# Human HEK cells expressing ATPase-dead SPG7 E409Q versus uninduced (rows 1–214 of 859)

HEK cells carrying a doxycycline-inducible His-tagged SPG7 E409Q were induced with doxycycline or left uninduced with DMSO. The E409Q Walker B substitution prevents ATP hydrolysis, so the mutant subunit incorporates into m-AAA protease complexes and inhibits them in a dominant-negative manner.

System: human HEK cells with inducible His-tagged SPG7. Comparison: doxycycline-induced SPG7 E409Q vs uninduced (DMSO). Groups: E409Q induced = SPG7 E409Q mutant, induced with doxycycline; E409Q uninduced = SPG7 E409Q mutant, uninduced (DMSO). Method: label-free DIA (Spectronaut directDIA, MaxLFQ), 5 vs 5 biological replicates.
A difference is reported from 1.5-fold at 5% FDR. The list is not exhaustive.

Of 8688 proteins compared, 281 were higher and 578 lower in “E409Q induced” than in “E409Q uninduced”.

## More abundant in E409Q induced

| gene name | description | fold change | replicates agreeing |
| --- | --- | --- | --- |
| SPG7 | Mitochondrial inner membrane m-AAA protease component paraplegin | 55-fold | 5/5 |
| TRIB3 | Tribbles homolog 3 | 14-fold | 5/5 |
| AKNA | Microtubule organization protein AKNA | 13-fold | 5/5 |
| ATF4 | Cyclic AMP-dependent transcription factor ATF-4 | 8.3-fold | 5/5 |
| IFRD1 | Interferon-related developmental regulator 1 | 7.7-fold | 5/5 |
| GNB4 | Guanine nucleotide-binding protein subunit beta-4 | 7.5-fold | 2/2 |
| INSM1 | Insulinoma-associated protein 1 | 5.1-fold | 5/5 |
| PCK2 | Phosphoenolpyruvate carboxykinase [GTP], mitochondrial | 4.8-fold | 5/5 |
| SLC6A9 | Sodium- and chloride-dependent glycine transporter 1 | 4.8-fold | 5/5 |
| CEBPB | CCAAT/enhancer-binding protein beta | 4.3-fold | 5/5 |
| PTPDC1 | Protein tyrosine phosphatase domain-containing protein 1 | 4.1-fold | 5/5 |
| UNC5B | Netrin receptor UNC5B | 4-fold | 5/5 |
| PLIN2 | Perilipin-2 | 4-fold | 5/5 |
| ALDH1L2 | Mitochondrial 10-formyltetrahydrofolate dehydrogenase | 3.7-fold | 5/5 |
| ASS1 | Argininosuccinate synthase | 3.3-fold | 5/5 |
| CTH | Cystathionine gamma-lyase | 3.3-fold | 5/5 |
| PINK1 | Serine/threonine-protein kinase PINK1, mitochondrial | 3.3-fold | 5/5 |
| SSR1 | Translocon-associated protein subunit alpha | 3.2-fold | 4/4 |
| PTK2B | Protein-tyrosine kinase 2-beta | 3.2-fold | 4/4 |
| AP3B2 | AP-3 complex subunit beta-2 | 3.2-fold | 5/5 |
| SLC44A2 | Choline transporter-like protein 2 | 3-fold | 5/5 |
| LARP6 | La-related protein 6 | 3-fold | 5/5 |
| TENM4 | Teneurin-4 | 2.9-fold | 4/4 |
| ERN1 | Serine/threonine-protein kinase/endoribonuclease IRE1 | 2.9-fold | 5/5 |
| ZC3H6 | Zinc finger CCCH domain-containing protein 6 | 2.8-fold | 5/5 |
| RIMS3 | Regulating synaptic membrane exocytosis protein 3 | 2.7-fold | 4/4 |
| FUT1 | Galactoside alpha-(1,2)-fucosyltransferase 1 | 2.7-fold | 5/5 |
| SESN2 | Sestrin-2 | 2.7-fold | 5/5 |
| TFE3 | Transcription factor E3 | 2.6-fold | 5/5 |
| EMILIN2 | EMILIN-2 | 2.6-fold | 5/5 |
| PSPH | Phosphoserine phosphatase | 2.5-fold | 5/5 |
| ARL10 | ADP-ribosylation factor-like protein 10 | 2.5-fold | 5/5 |
| FLNC | Filamin-C | 2.5-fold | 5/5 |
| DDIT4 | DNA damage-inducible transcript 4 protein | 2.4-fold | 5/5 |
| VLDLR | Very low-density lipoprotein receptor | 2.4-fold | 5/5 |
| SYNE3 | Nesprin-3 | 2.4-fold | 5/5 |
| UBXN2A | UBX domain-containing protein 2A | 2.4-fold | 4/4 |
| FAM13B | Protein FAM13B | 2.4-fold | 5/5 |
| LRRC8D | Volume-regulated anion channel subunit LRRC8D | 2.4-fold | 5/5 |
| ATF3 | Cyclic AMP-dependent transcription factor ATF-3 | 2.3-fold | 5/5 |
| FOSB | Protein FosB | 2.3-fold | 5/5 |
| H1-0 | Histone H1.0 | 2.3-fold | 5/5 |
| RIMS2 | Regulating synaptic membrane exocytosis protein 2 | 2.3-fold | 5/5 |
| NUCKS1 | Nuclear ubiquitous casein and cyclin-dependent kinase substrate 1 | 2.3-fold | 5/5 |
| CLEC3B | Tetranectin | 2.3-fold | 5/5 |
| ZNF22 | Zinc finger protein 22 | 2.3-fold | 5/5 |
| ZNF256 | Zinc finger protein 256 | 2.3-fold | 5/5 |
| ERI3 | ERI1 exoribonuclease 3 | 2.3-fold | 5/5 |
| SNAP91 | Clathrin coat assembly protein AP180 | 2.3-fold | 5/5 |
| PRRX1 | Paired mesoderm homeobox protein 1 | 2.2-fold | 4/4 |
| SDSL | Serine dehydratase-like | 2.2-fold | 5/5 |
| SEMA4G | Semaphorin-4G | 2.2-fold | 4/4 |
| ATP6V1G2 | V-type proton ATPase subunit G 2 | 2.2-fold | 5/5 |
| ZNF691 | Zinc finger protein 691 | 2.2-fold | 5/5 |
| MRC2 | C-type mannose receptor 2 | 2.2-fold | 5/5 |
| CEP68 | Centrosomal protein of 68 kDa | 2.2-fold | 5/5 |
| NFKBIL1 | NF-kappa-B inhibitor-like protein 1 | 2.1-fold | 5/5 |
| FAN1 | Fanconi-associated nuclease 1 | 2.1-fold | 5/5 |
| SLC1A4 | Neutral amino acid transporter A | 2.1-fold | 5/5 |
| SDCBP2 | Syntenin-2 | 2.1-fold | 5/5 |
| L3MBTL4 | Lethal(3)malignant brain tumor-like protein 4 | 2.1-fold | 5/5 |
| RIOK3 | Serine/threonine-protein kinase RIO3 | 2.1-fold | 5/5 |
| RAB11FIP3 | Rab11 family-interacting protein 3 | 2.1-fold | 5/5 |
| DENND3 | DENN domain-containing protein 3 | 2.1-fold | 5/5 |
| APLF | Aprataxin and PNK-like factor | 2.1-fold | 5/5 |
| ZNF391 | Zinc finger protein 391 | 2.1-fold | 5/5 |
| SLC7A1 | High affinity cationic amino acid transporter 1 | 2.1-fold | 5/5 |
| DZIP1 | Cilium assembly protein DZIP1 | 2.1-fold | 5/5 |
| RDH14 | Retinol dehydrogenase 14 | 2.1-fold | 5/5 |
| MSANTD7 | Myb/SANT-like DNA-binding domain-containing protein 7 | 2.1-fold | 5/5 |
| ZNF620 | Zinc finger protein 620 | 2-fold | 5/5 |
| NIBAN1 | Protein Niban 1 | 2-fold | 5/5 |
| MCTS2 | Malignant T-cell-amplified sequence 2 | 2-fold | 5/5 |
| IRS2 | Insulin receptor substrate 2 | 2-fold | 5/5 |
| DALRD3 | DALR anticodon-binding domain-containing protein 3 | 2-fold | 5/5 |
| ZNF254 | Zinc finger protein 254 | 2-fold | 5/5 |
| ZNF623 | Zinc finger protein 623 | 2-fold | 5/5 |
| MAP6 | Microtubule-associated protein 6 | 2-fold | 4/4 |
| SCML1 | Sex comb on midleg-like protein 1 | 2-fold | 5/5 |
| KDM7A | Lysine-specific demethylase 7A | 2-fold | 5/5 |
| IKBKG | NF-kappa-B essential modulator | 2-fold | 5/5 |
| GDAP1 | Ganglioside-induced differentiation-associated protein 1 | 2-fold | 5/5 |
| ARHGEF2 | Rho guanine nucleotide exchange factor 2 | 2-fold | 5/5 |
| GTPBP2 | GTP-binding protein 2 | 2-fold | 5/5 |
| H6PD | GDH/6PGL endoplasmic bifunctional protein | 1.9-fold | 5/5 |
| WWOX | WW domain-containing oxidoreductase | 1.9-fold | 5/5 |
| TRIM47 | E3 ubiquitin-protein ligase TRIM47 | 1.9-fold | 5/5 |
| ELAC1 | Zinc phosphodiesterase ELAC protein 1 | 1.9-fold | 5/5 |
| ANXA1 | Annexin A1 | 1.9-fold | 5/5 |
| NINL | Ninein-like protein | 1.9-fold | 5/5 |
| ZNF419 | Zinc finger protein 419 | 1.9-fold | 5/5 |
| NHSL2 | NHS-like protein 2 | 1.9-fold | 5/5 |
| SLFN5 | Schlafen family member 5 | 1.9-fold | 5/5 |
| PTER | N-acetyltaurine hydrolase | 1.9-fold | 4/5 |
| PPP2R5B | Serine/threonine-protein phosphatase 2A 56 kDa regulatory subunit beta isoform | 1.9-fold | 5/5 |
| SARM1 | NAD(+) hydrolase SARM1 | 1.9-fold | 5/5 |
| UPP1 | Uridine phosphorylase 1 | 1.9-fold | 5/5 |
| LTBP4 | Latent-transforming growth factor beta-binding protein 4 | 1.9-fold | 5/5 |
| ZNF219 | Zinc finger protein 219 | 1.9-fold | 5/5 |
| SLC38A1 | Sodium-coupled neutral amino acid symporter 1 | 1.9-fold | 5/5 |
| NECTIN3 | Nectin-3 | 1.9-fold | 5/5 |
| SLC25A39 | Mitochondrial glutathione transporter SLC25A39 | 1.9-fold | 5/5 |
| MUS81 | Structure-specific endonuclease subunit MUS81 | 1.8-fold | 5/5 |
| GPT2 | Alanine aminotransferase 2 | 1.8-fold | 5/5 |
| PSAT1 | Phosphoserine aminotransferase | 1.8-fold | 5/5 |
| ENKD1 | Enkurin domain-containing protein 1 | 1.8-fold | 5/5 |
| NBPF10 | NBPF family member NBPF10 | 1.8-fold | 5/5 |

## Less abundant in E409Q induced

| gene | name | fold change | replicates agreeing |
| --- | --- | --- | --- |
| FADS2 | Acyl-CoA 6-desaturase | 10-fold | 5/5 |
| SESN3 | Sestrin-3 | 6.2-fold | 3/3 |
| CYBA | Cytochrome b-245 light chain | 5.4-fold | 5/5 |
| MRPS33 | Small ribosomal subunit protein mS33 | 4.6-fold | 5/5 |
| ADIPOR2 | Adiponectin receptor protein 2 | 4.5-fold | 5/5 |
| EID2 | EP300-interacting inhibitor of differentiation 2 | 4.4-fold | 3/3 |
| LDLR | Low-density lipoprotein receptor | 4.4-fold | 5/5 |
| C12orf60 | Uncharacterized protein C12orf60 | 4.3-fold | 2/2 |
| TOB1 | Protein Tob1 | 4.3-fold | 5/5 |
| MRPS12 | Small ribosomal subunit protein uS12m | 4.1-fold | 5/5 |
| ADIPOR1 | Adiponectin receptor protein 1 | 4.1-fold | 5/5 |
| WSB1 | WD repeat and SOCS box-containing protein 1 | 4-fold | 4/4 |
| NETO2 | Neuropilin and tolloid-like protein 2 | 3.9-fold | 4/4 |
| FAR1 | Fatty acyl-CoA reductase 1 | 3.8-fold | 5/5 |
| NID2 | Nidogen-2 | 3.8-fold | 5/5 |
| IL10RB | Interleukin-10 receptor subunit beta | 3.6-fold | 4/4 |
| ENDOG | Endonuclease G, mitochondrial | 3.5-fold | 5/5 |
| MRPS15 | Small ribosomal subunit protein uS15m | 3.5-fold | 5/5 |
| SYNM | Synemin | 3.5-fold | 5/5 |
| MRM2 | rRNA methyltransferase 2, mitochondrial | 3.4-fold | 3/3 |
| GRHL1 | Grainyhead-like protein 1 homolog | 3.4-fold | 2/2 |
| ABHD18 | Protein ABHD18 | 3.3-fold | 4/4 |
| MRPS11 | Small ribosomal subunit protein uS11m | 3.3-fold | 5/5 |
| EGFL7 | Epidermal growth factor-like protein 7 | 3.3-fold | 5/5 |
| MRPL13 | Large ribosomal subunit protein uL13m | 3.3-fold | 5/5 |
| CCNG1 | Cyclin-G1 | 3.3-fold | 4/4 |
| COQ8B | Atypical kinase COQ8B, mitochondrial | 3.2-fold | 5/5 |
| SKI | Ski oncogene | 3.2-fold | 5/5 |
| CCND1 | G1/S-specific cyclin-D1 | 3.2-fold | 4/4 |
| SAPCD2 | Suppressor APC domain-containing protein 2 | 3.2-fold | 5/5 |
| MRPL28 | Large ribosomal subunit protein bL28m | 3.2-fold | 5/5 |
| PISD | Phosphatidylserine decarboxylase proenzyme, mitochondrial | 3.1-fold | 5/5 |
| MRPL34 | Large ribosomal subunit protein bL34m | 3.1-fold | 5/5 |
| CCDC85B | Coiled-coil domain-containing protein 85B | 3.1-fold | 2/2 |
| MRPS14 | Small ribosomal subunit protein uS14m | 3.1-fold | 5/5 |
| MRPL16 | Large ribosomal subunit protein uL16m | 3.1-fold | 5/5 |
| MKNK2 | MAP kinase-interacting serine/threonine-protein kinase 2 | 3.1-fold | 4/4 |
| PCMTD2 | Protein-L-isoaspartate O-methyltransferase domain-containing protein 2 | 3-fold | 5/5 |
| MRPL51 | Large ribosomal subunit protein mL51 | 3-fold | 5/5 |
| CCNF | Cyclin-F | 3-fold | 3/3 |
| TGFBR3 | Transforming growth factor beta receptor type 3 | 3-fold | 5/5 |
| TPRN | Taperin | 3-fold | 5/5 |
| NELL2 | Protein kinase C-binding protein NELL2 | 3-fold | 5/5 |
| G2E3 | G2/M phase-specific E3 ubiquitin-protein ligase | 2.9-fold | 4/4 |
| MRPS21 | Small ribosomal subunit protein bS21m | 2.9-fold | 5/5 |
| FDFT1 | Squalene synthase | 2.9-fold | 5/5 |
| IFIT1 | Antiviral innate immune response effector IFIT1 | 2.9-fold | 5/5 |
| TMEM74 | Transmembrane protein 74 | 2.9-fold | 2/2 |
| MTMR4 | Phosphatidylinositol-3,5-bisphosphate 3-phosphatase MTMR4 | 2.9-fold | 5/5 |
| MRPL37 | Large ribosomal subunit protein mL37 | 2.9-fold | 5/5 |
| XPNPEP3 | Xaa-Pro aminopeptidase 3 | 2.8-fold | 4/4 |
| SCD | Stearoyl-CoA desaturase | 2.8-fold | 5/5 |
| RSAD1 | Radical S-adenosyl methionine domain-containing protein 1, mitochondrial | 2.8-fold | 5/5 |
| FNIP2 | Folliculin-interacting protein 2 | 2.8-fold | 2/2 |
| MANSC1 | MANSC domain-containing protein 1 | 2.8-fold | 5/5 |
| UBL3 | Ubiquitin-like protein 3 | 2.8-fold | 5/5 |
| GPC3 | Glypican-3 | 2.8-fold | 4/4 |
| IPPK | Inositol-pentakisphosphate 2-kinase | 2.8-fold | 5/5 |
| FREM2 | FRAS1-related extracellular matrix protein 2 | 2.8-fold | 5/5 |
| HMGCS1 | Hydroxymethylglutaryl-CoA synthase, cytoplasmic | 2.8-fold | 5/5 |
| WNT5B | Protein Wnt-5b | 2.7-fold | 4/4 |
| HMGCR | 3-hydroxy-3-methylglutaryl-coenzyme A reductase | 2.7-fold | 5/5 |
| AGRN | Agrin | 2.7-fold | 5/5 |
| MRPL24 | Large ribosomal subunit protein uL24m | 2.7-fold | 5/5 |
| LAMA4 | Laminin subunit alpha-4 | 2.7-fold | 5/5 |
| GAS6 | Growth arrest-specific protein 6 | 2.7-fold | 5/5 |
| CKS2 | Cyclin-dependent kinases regulatory subunit 2 | 2.7-fold | 4/4 |
| DMAC1 | Distal membrane-arm assembly complex protein 1 | 2.7-fold | 5/5 |
| PRORP | Mitochondrial ribonuclease P catalytic subunit | 2.6-fold | 5/5 |
| CNTN1 | Contactin-1 | 2.6-fold | 5/5 |
| ATP6V1C2 | V-type proton ATPase subunit C 2 | 2.6-fold | 3/3 |
| TRIM23 | E3 ubiquitin-protein ligase TRIM23 | 2.6-fold | 2/2 |
| RNF10 | E3 ubiquitin-protein ligase RNF10 | 2.6-fold | 5/5 |
| CDON | Cell adhesion molecule-related/down-regulated by oncogenes | 2.6-fold | 4/4 |
| NSUN3 | tRNA (cytosine(34)-C(5))-methyltransferase, mitochondrial | 2.6-fold | 5/5 |
| MYOM2 | Myomesin-2 | 2.6-fold | 5/5 |
| CAVIN1 | Caveolae-associated protein 1 | 2.6-fold | 5/5 |
| MRPL17 | Large ribosomal subunit protein bL17m | 2.6-fold | 5/5 |
| PPTC7 | Protein phosphatase PTC7 homolog | 2.6-fold | 5/5 |
| UBE2T | Ubiquitin-conjugating enzyme E2 T | 2.6-fold | 5/5 |
| GREB1L | GREB1-like protein | 2.5-fold | 5/5 |
| GPRC5B | G-protein coupled receptor family C group 5 member B | 2.5-fold | 4/4 |
| FBXL14 | F-box/LRR-repeat protein 14 | 2.5-fold | 4/4 |
| MRPS24 | Small ribosomal subunit protein uS3m | 2.5-fold | 5/5 |
| MRPS30 | Large ribosomal subunit protein mL65 | 2.5-fold | 5/5 |
| MRPL27 | Large ribosomal subunit protein bL27m | 2.5-fold | 5/5 |
| CLU | Clusterin | 2.5-fold | 5/5 |
| KIAA0513 | Uncharacterized protein KIAA0513 | 2.5-fold | 4/4 |
| LAMA1 | Laminin subunit alpha-1 | 2.5-fold | 5/5 |
| ZMYND19 | Zinc finger MYND domain-containing protein 19 | 2.4-fold | 4/4 |
| TCF3 | Transcription factor E2-alpha | 2.4-fold | 5/5 |
| CHST12 | Carbohydrate sulfotransferase 12 | 2.4-fold | 3/3 |
| MRPL2 | Large ribosomal subunit protein uL2m | 2.4-fold | 5/5 |
| HSPG2 | Basement membrane-specific heparan sulfate proteoglycan core protein | 2.4-fold | 4/4 |
| PRAME | Melanoma antigen preferentially expressed in tumors | 2.4-fold | 5/5 |
| MRPL15 | Large ribosomal subunit protein uL15m | 2.4-fold | 5/5 |
| FLRT3 | Leucine-rich repeat transmembrane protein FLRT3 | 2.4-fold | 5/5 |
| NAT8L | N-acetylaspartate synthetase | 2.4-fold | 5/5 |
| ANKRD39 | Ankyrin repeat domain-containing protein 39 | 2.4-fold | 5/5 |
| COCH | Cochlin | 2.4-fold | 5/5 |
| PRKCB | Protein kinase C beta type | 2.4-fold | 5/5 |
| PRELID1 | PRELI domain-containing protein 1, mitochondrial | 2.4-fold | 3/3 |
| TNKS2 | Poly [ADP-ribose] polymerase tankyrase-2 | 2.4-fold | 5/5 |
| FBXO33 | F-box only protein 33 | 2.3-fold | 5/5 |
| ODC1 | Ornithine decarboxylase | 2.3-fold | 5/5 |
| BMP7 | Bone morphogenetic protein 7 | 2.3-fold | 5/5 |
| REEP3 | Receptor expression-enhancing protein 3 | 2.3-fold | 5/5 |

A strong integrated stress response is evident, with ATF4, TRIB3, CEBPB, ALDH1L2, PCK2 and SESN2 up, alongside PINK1, which accumulates when mitochondrial import or membrane potential is impaired. Several mitochondrial ribosomal proteins (MRPS33, MRPS12, MRPS15, MRPS11, MRPL13) fall, in line with the m-AAA protease's known role in mitoribosome maturation. Lipid metabolism proteins such as FADS2, LDLR, ADIPOR1/2 and FAR1 also decrease.